Title: A0A287VMY8, Uncharacterized protein in Hordeum vulgare

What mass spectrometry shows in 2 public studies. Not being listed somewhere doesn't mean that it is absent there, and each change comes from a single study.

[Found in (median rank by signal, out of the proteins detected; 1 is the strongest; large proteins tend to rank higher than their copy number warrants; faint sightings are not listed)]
root | no. 550 of 1900 (1 study)
shoot | no. 630 of 1800 (1 study)
root tip | no. 1200 of 3900 (1 study)

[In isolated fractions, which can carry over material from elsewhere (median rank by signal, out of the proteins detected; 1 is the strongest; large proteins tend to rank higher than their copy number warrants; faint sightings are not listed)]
root tip, chromosome-depleted fraction | no. 890 of 4200 (1 study)